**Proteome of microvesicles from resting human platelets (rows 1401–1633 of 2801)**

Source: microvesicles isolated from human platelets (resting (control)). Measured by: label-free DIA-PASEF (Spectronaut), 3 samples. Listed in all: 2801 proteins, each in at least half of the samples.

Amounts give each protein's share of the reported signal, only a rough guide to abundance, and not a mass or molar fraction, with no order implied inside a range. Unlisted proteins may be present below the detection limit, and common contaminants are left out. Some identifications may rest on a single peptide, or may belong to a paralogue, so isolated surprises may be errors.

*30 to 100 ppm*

| gene | accession | protein name |
| --- | --- | --- |
| AARS1 | P49588 | Alanine--tRNA ligase, cytoplasmic |
| ABCD3 | P28288 | ATP-binding cassette sub-family D member 3 |
| ABCF1 | Q8NE71 | ATP-binding cassette sub-family F member 1 |
| ABI2 | Q9NYB9 | Abl interactor 2 |
| ACADSB | P45954 | Short/branched chain specific acyl-CoA dehydrogenase, mitochondrial |
| ACSL4 | O60488 | Long-chain-fatty-acid--CoA ligase 4 |
| ACSL5 | Q9ULC5 | Long-chain-fatty-acid--CoA ligase 5 |
| ACSS1 | Q9NUB1 | Acetyl-coenzyme A synthetase 2-like, mitochondrial |
| ACSS2 | Q9NR19 | Acetyl-coenzyme A synthetase, cytoplasmic |
| ACYP2 | P14621 | Acylphosphatase-2 |
| ADARB1 | P78563 | Double-stranded RNA-specific editase 1 |
| AGL | P35573 | Glycogen debranching enzyme |
| AGPAT1 | Q99943 | 1-acyl-sn-glycerol-3-phosphate acyltransferase alpha |
| AGPS | O00116 | Alkyldihydroxyacetonephosphate synthase, peroxisomal |
| AKR1A1 | P14550 | Aldo-keto reductase family 1 member A1 |
| ALDH9A1 | P49189 | 4-trimethylaminobutyraldehyde dehydrogenase |
| AP1S2 | P56377 | AP-1 complex subunit sigma-2 |
| ARFGEF1 | Q9Y6D6 | Brefeldin A-inhibited guanine nucleotide-exchange protein 1 |
| ARG1 | P05089 | Arginase-1 |
| ARHGEF1 | Q92888 | Rho guanine nucleotide exchange factor 1 |
| ARHGEF12 | Q9NZN5 | Rho guanine nucleotide exchange factor 12 |
| ARHGEF6 | Q15052 | Rho guanine nucleotide exchange factor 6 |
| ARHGEF7 | Q14155 | Rho guanine nucleotide exchange factor 7 |
| ARL3 | P36405 | ADP-ribosylation factor-like protein 3 |
| ASL | P04424 | Argininosuccinate lyase |
| ATAD3A | Q9NVI7 | ATPase family AAA domain-containing protein 3A |
| ATG3 | Q9NT62 | Ubiquitin-like-conjugating enzyme ATG3 |
| BABAM1 | Q9NWV8 | BRISC and BRCA1-A complex member 1 |
| BZW1 | Q7L1Q6 | eIF5-mimic protein 2 |
| C2 | P06681 | Complement C2 |
| CAD | P27708 | Multifunctional protein CAD |
| CALM1/CALM2/CALM3 | P0DP23 | Calmodulin-1 |
| CAMK2G | Q13555 | Calcium/calmodulin-dependent protein kinase type II subunit gamma |
| CBR1 | P16152 | Carbonyl reductase [NADPH] 1 |
| CCDC47 | Q96A33 | PAT complex subunit CCDC47 |
| CCDC6 | Q16204 | Coiled-coil domain-containing protein 6 |
| CD68 | P34810 | Macrosialin |
| CERT1 | Q9Y5P4 | Ceramide transfer protein |
| CFD | P00746 | Complement factor D |
| CHMP2A | O43633 | Charged multivesicular body protein 2a |
| CHP1 | Q99653 | Calcineurin B homologous protein 1 |
| CLCN4 | P51793 | H(+)/Cl(-) exchange transporter 4 |
| CLDN3 | O15551 | Claudin-3 |
| CLDN5 | O00501 | Claudin-5 |
| CMTM3 | Q96MX0 | CKLF-like MARVEL transmembrane domain-containing protein 3 |
| COPS8 | Q99627 | COP9 signalosome complex subunit 8 |
| CRAT | P43155 | Carnitine O-acetyltransferase |
| CRBN | Q96SW2 | Protein cereblon |
| CSNK2B | P67870 | Casein kinase II subunit beta |
| CTDSP1 | Q9GZU7 | Carboxy-terminal domain RNA polymerase II polypeptide A small phosphatase 1 |
| CTNND1 | O60716 | Catenin delta-1 |
| CTPS1 | P17812 | CTP synthase 1 |
| CTPS2 | Q9NRF8 | CTP synthase 2 |
| CUL4B | Q13620 | Cullin-4B |
| CXCR4 | P61073 | C-X-C chemokine receptor type 4 |
| CYBC1 | Q9BQA9 | Cytochrome b-245 chaperone 1 |
| CYTH2 | Q99418 | Cytohesin-2 |
| DAB2 | P98082 | Disabled homolog 2 |
| DCTN6 | O00399 | Dynactin subunit 6 |
| DDAH2 | O95865 | Putative hydrolase DDAH2 |
| DDB1 | Q16531 | DNA damage-binding protein 1 |
| DLAT | P10515 | Dihydrolipoyllysine-residue acetyltransferase component of pyruvate dehydrogenase complex, mitochondrial |
| DMAC2L | Q99766 | ATP synthase subunit s, mitochondrial |
| DNAJB11 | Q9UBS4 | DnaJ homolog subfamily B member 11 |
| DNAJC3 | Q13217 | DnaJ homolog subfamily C member 3 |
| DNAJC5 | Q9H3Z4 | DnaJ homolog subfamily C member 5 |
| DOCK11 | Q5JSL3 | Dedicator of cytokinesis protein 11 |
| DPM1 | O60762 | Dolichol-phosphate mannosyltransferase subunit 1 |
| DYNC1I2 | Q13409 | Cytoplasmic dynein 1 intermediate chain 2 |
| ECHS1 | P30084 | Enoyl-CoA hydratase, mitochondrial |
| EGF | P01133 | Pro-epidermal growth factor |
| EIF2B1 | Q14232 | Translation initiation factor eIF2B subunit alpha |
| EIF3C | Q99613 | Eukaryotic translation initiation factor 3 subunit C |
| EIF3E | P60228 | Eukaryotic translation initiation factor 3 subunit E |
| EIF3I | Q13347 | Eukaryotic translation initiation factor 3 subunit I |
| EML3 | Q32P44 | Echinoderm microtubule-associated protein-like 3 |
| ERLIN2 | O94905 | Erlin-2 |
| ETHE1 | O95571 | Persulfide dioxygenase ETHE1, mitochondrial |
| EXOC6B | Q9Y2D4 | Exocyst complex component 6B |
| F12 | P00748 | Coagulation factor XII |
| FAM114A2 | Q9NRY5 | Protein FAM114A2 |
| FBXL20 | Q96IG2 | F-box/LRR-repeat protein 20 |
| FIS1 | Q9Y3D6 | Mitochondrial fission 1 protein |
| FKBP15 | Q5T1M5 | FK506-binding protein 15 |
| GALT | P07902 | Galactose-1-phosphate uridylyltransferase |
| GBF1 | Q92538 | Golgi-specific brefeldin A-resistance guanine nucleotide exchange factor 1 |
| GIT1 | Q9Y2X7 | ARF GTPase-activating protein GIT1 |
| GMPR2 | Q9P2T1 | GMP reductase 2 |
| GOSR1 | O95249 | Golgi SNAP receptor complex member 1 |
| GOT1 | P17174 | Aspartate aminotransferase, cytoplasmic |
| GPSM3 | Q9Y4H4 | G-protein-signaling modulator 3 |
| GRIPAP1 | Q4V328 | GRIP1-associated protein 1 |
| GSTM1 | P09488 | Glutathione S-transferase Mu 1 |
| GSTZ1 | O43708 | Maleylacetoacetate isomerase |
| GUSB | P08236 | Beta-glucuronidase |
| HARS1 | P12081 | Histidine--tRNA ligase, cytoplasmic |
| HDHD2 | Q9H0R4 | Haloacid dehalogenase-like hydrolase domain-containing protein 2 |
| HINT1 | P49773 | Adenosine 5'-monophosphoramidase HINT1 |
| HSD17B11 | Q8NBQ5 | Estradiol 17-beta-dehydrogenase 11 |
| HSDL1 | Q3SXM5 | Inactive hydroxysteroid dehydrogenase-like protein 1 |
| HTT | P42858 | Huntingtin |
| IDH3A | P50213 | Isocitrate dehydrogenase [NAD] subunit alpha, mitochondrial |
| IGFALS | P35858 | Insulin-like growth factor-binding protein complex acid labile subunit |
| IGKV1-12/IGKV1D-12 | A0A0C4DH73 | Immunoglobulin kappa variable 1-12 |
| IGLV1-47 | P01700 | Immunoglobulin lambda variable 1-47 |
| IGLV3-25 | P01717 | Immunoglobulin lambda variable 3-25 |
| INPP5B | P32019 | Type II inositol 1,4,5-trisphosphate 5-phosphatase |
| ISG15 | P05161 | Ubiquitin-like protein ISG15 |
| ISYNA1 | Q9NPH2 | Inositol-3-phosphate synthase 1 |
| ITPA | Q9BY32 | Inosine triphosphate pyrophosphatase |
| KLHL28 | Q9NXS3 | Kelch-like protein 28 |
| LANCL2 | Q9NS86 | LanC-like protein 2 |
| LARS1 | Q9P2J5 | Leucine--tRNA ligase, cytoplasmic |
| LCMT1 | Q9UIC8 | Leucine carboxyl methyltransferase 1 |
| LGALS7 | P47929 | Galectin-7 |
| LHFPL2 | Q6ZUX7 | LHFPL tetraspan subfamily member 2 protein |
| LONP1 | P36776 | Lon protease homolog, mitochondrial |
| LOXL3 | P58215 | Lysyl oxidase homolog 3 |
| LPP | Q93052 | Lipoma-preferred partner |
| MAN2A1 | Q16706 | Alpha-mannosidase 2 |
| MAN2C1 | Q9NTJ4 | Alpha-mannosidase 2C1 |
| MAP3K5 | Q99683 | Mitogen-activated protein kinase kinase kinase 5 |
| MAP4 | P27816 | Microtubule-associated protein 4 |
| MAPK3 | P27361 | Mitogen-activated protein kinase 3 |
| MAPKAPK3 | Q16644 | MAP kinase-activated protein kinase 3 |
| MARS1 | P56192 | Methionine--tRNA ligase, cytoplasmic |
| MBNL1 | Q9NR56 | Muscleblind-like protein 1 |
| MCTS1 | Q9ULC4 | Malignant T-cell-amplified sequence 1 |
| MFSD1 | Q9H3U5 | Lysosomal dipeptide transporter MFSD1 |
| MOB2 | Q70IA6 | MOB kinase activator 2 |
| MPO | P05164 | Myeloperoxidase |
| MPRIP | Q6WCQ1 | Myosin phosphatase Rho-interacting protein |
| MT-ND4 | P03905 | NADH-ubiquinone oxidoreductase chain 4 |
| MTCH2 | Q9Y6C9 | Mitochondrial carrier homolog 2 |
| MTDH | Q86UE4 | Protein LYRIC |
| MTSS2 | Q765P7 | Protein MTSS 2 |
| NCSTN | Q92542 | Nicastrin |
| NDUFA12 | Q9UI09 | NADH dehydrogenase [ubiquinone] 1 alpha subcomplex subunit 12 |
| NDUFA9 | Q16795 | NADH dehydrogenase [ubiquinone] 1 alpha subcomplex subunit 9, mitochondrial |
| NDUFB10 | O96000 | NADH dehydrogenase [ubiquinone] 1 beta subcomplex subunit 10 |
| NDUFB7 | P17568 | NADH dehydrogenase [ubiquinone] 1 beta subcomplex subunit 7 |
| NEK7 | Q8TDX7 | Serine/threonine-protein kinase Nek7 |
| NEK9 | Q8TD19 | Serine/threonine-protein kinase Nek9 |
| NRBP1 | Q9UHY1 | Nuclear receptor-binding protein |
| NSMF | Q6X4W1 | NMDA receptor synaptonuclear signaling and neuronal migration factor |
| NT5C3A | Q9H0P0 | Cytosolic 5'-nucleotidase 3A |
| NUBP2 | Q9Y5Y2 | Cytosolic Fe-S cluster assembly factor NUBP2 |
| PACS1 | Q6VY07 | Phosphofurin acidic cluster sorting protein 1 |
| PAFAH1B3 | Q15102 | Platelet-activating factor acetylhydrolase IB subunit alpha1 |
| PAK1 | Q13153 | Serine/threonine-protein kinase PAK 1 |
| PAWR | Q96IZ0 | PRKC apoptosis WT1 regulator protein |
| PDAP1 | Q13442 | 28 kDa heat- and acid-stable phosphoprotein |
| PDHA1 | P08559 | Pyruvate dehydrogenase E1 component subunit alpha, somatic form, mitochondrial |
| PEX14 | O75381 | Peroxisomal membrane protein PEX14 |
| PFDN6 | O15212 | Prefoldin subunit 6 |
| PI4KA | P42356 | Phosphatidylinositol 4-kinase alpha |
| PLA2G4A | P47712 | Cytosolic phospholipase A2 |
| PLEKHO1 | Q53GL0 | Pleckstrin homology domain-containing family O member 1 |
| PLXNB2 | O15031 | Plexin-B2 |
| PMVK | Q15126 | Phosphomevalonate kinase |
| PPP1R3E | Q9H7J1 | Protein phosphatase 1 regulatory subunit 3E |
| PPP3CA | Q08209 | Protein phosphatase 3 catalytic subunit alpha |
| PRMT5 | O14744 | Protein arginine N-methyltransferase 5 |
| PRPS1 | P60891 | Ribose-phosphate pyrophosphokinase 1 |
| PRPS2 | P11908 | Ribose-phosphate pyrophosphokinase 2 |
| PSMC5 | P62195 | 26S proteasome regulatory subunit 8 |
| PSMD12 | O00232 | 26S proteasome non-ATPase regulatory subunit 12 |
| PSMD14 | O00487 | 26S proteasome non-ATPase regulatory subunit 14 |
| PSMD4 | P55036 | 26S proteasome non-ATPase regulatory subunit 4 |
| PSMD5 | Q16401 | 26S proteasome non-ATPase regulatory subunit 5 |
| PSMD7 | P51665 | 26S proteasome non-ATPase regulatory subunit 7 |
| PTK2B | Q14289 | Protein-tyrosine kinase 2-beta |
| RAB13 | P51153 | Ras-related protein Rab-13 |
| RAB33A | Q14088 | Ras-related protein Rab-33A |
| RAB4A | P20338 | Ras-related protein Rab-4A |
| RAB4B | P61018 | Ras-related protein Rab-4B |
| REEP5 | Q00765 | Receptor expression-enhancing protein 5 |
| RHOG | P84095 | Rho-related GTP-binding protein RhoG |
| RIPOR3 | Q96MK2 | RIPOR family member 3 |
| RNH1 | P13489 | Ribonuclease inhibitor |
| RPSA | P08865 | Small ribosomal subunit protein uS2 |
| SCAMP3 | O14828 | Secretory carrier-associated membrane protein 3 |
| SDC4 | P31431 | Syndecan-4 |
| SEC63 | Q9UGP8 | Translocation protein SEC63 homolog |
| SERPINA5 | P05154 | Plasma serine protease inhibitor |
| SERPINA7 | P05543 | Thyroxine-binding globulin |
| SERPINE2 | P07093 | Glia-derived nexin |
| SERPINF1 | P36955 | Pigment epithelium-derived factor |
| SH3GLB1 | Q9Y371 | Endophilin-B1 |
| SH3GLB2 | Q9NR46 | Endophilin-B2 |
| SHMT1 | P34896 | Serine hydroxymethyltransferase, cytosolic |
| SHMT2 | P34897 | Serine hydroxymethyltransferase, mitochondrial |
| SLC16A7 | O60669 | Monocarboxylate transporter 2 |
| SLC25A12 | O75746 | Electrogenic aspartate/glutamate antiporter SLC25A12, mitochondrial |
| SLC25A20 | O43772 | Mitochondrial carnitine/acylcarnitine carrier protein |
| SLC35F5 | Q8WV83 | Solute carrier family 35 member F5 |
| SLC6A4 | P31645 | Sodium-dependent serotonin transporter |
| SLFN14 | P0C7P3 | Protein SLFN14 |
| SMS | P52788 | Spermine synthase |
| SMTN | P53814 | Smoothelin |
| SNX4 | O95219 | Sorting nexin-4 |
| SNX6 | Q9UNH7 | Sorting nexin-6 |
| SORD | Q00796 | Sorbitol dehydrogenase |
| SSH3 | Q8TE77 | Protein phosphatase Slingshot homolog 3 |
| ST6GAL1 | P15907 | Beta-galactoside alpha-2,6-sialyltransferase 1 |
| STING1 | Q86WV6 | Stimulator of interferon genes protein |
| STK26 | Q9P289 | Serine/threonine-protein kinase 26 |
| STT3B | Q8TCJ2 | Dolichyl-diphosphooligosaccharide--protein glycosyltransferase subunit STT3B |
| SURF4 | O15260 | Surfeit locus protein 4 |
| SVIL | O95425 | Supervillin |
| TACC1 | O75410 | Transforming acidic coiled-coil-containing protein 1 |
| TIMM10 | P62072 | Mitochondrial import inner membrane translocase subunit Tim10 |
| TIMP3 | P35625 | Metalloproteinase inhibitor 3 |
| TM9SF3 | Q9HD45 | Transmembrane 9 superfamily member 3 |
| TM9SF4 | Q92544 | Transmembrane 9 superfamily member 4 |
| TMED2 | Q15363 | Transmembrane emp24 domain-containing protein 2 |
| TMED4 | Q7Z7H5 | Transmembrane emp24 domain-containing protein 4 |
| TMX3 | Q96JJ7 | Protein disulfide-isomerase TMX3 |
| TOR1A | O14656 | Torsin-1A |
| TPST2 | O60704 | Protein-tyrosine sulfotransferase 2 |
| TSPAN14 | Q8NG11 | Tetraspanin-14 |
| TTYH3 | Q9C0H2 | Protein tweety homolog 3 |
| UBA6 | A0AVT1 | Ubiquitin-like modifier-activating enzyme 6 |
| UBE2J1 | Q9Y385 | Ubiquitin-conjugating enzyme E2 J1 |
| UCHL3 | P15374 | Ubiquitin carboxyl-terminal hydrolase isozyme L3 |
| UPF1 | Q92900 | Regulator of nonsense transcripts 1 |
| USP15 | Q9Y4E8 | Ubiquitin carboxyl-terminal hydrolase 15 |
| UTRN | P46939 | Utrophin |
| VAV1 | P15498 | Proto-oncogene vav |
| VPS33A | Q96AX1 | Vacuolar protein sorting-associated protein 33A |
| VPS33B | Q9H267 | Vacuolar protein sorting-associated protein 33B |
| VTA1 | Q9NP79 | Vacuolar protein sorting-associated protein VTA1 homolog |
| XPO1 | O14980 | Exportin-1 |